Os01g0652100 (Lustrin A-like), Oryza sativa

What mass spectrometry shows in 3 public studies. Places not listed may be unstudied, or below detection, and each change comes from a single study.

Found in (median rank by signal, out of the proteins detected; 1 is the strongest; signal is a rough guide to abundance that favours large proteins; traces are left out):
- shoot [#1800 of 4300 (1 study)]
- shoot (Oryza sativa with Rhizoctonia solani) [#2300 of 4300 (1 study)]
- seed [#3900 of 6000 (1 study)]
- leaf [#4700 of 7700 (2 studies, 4500 to 4800)]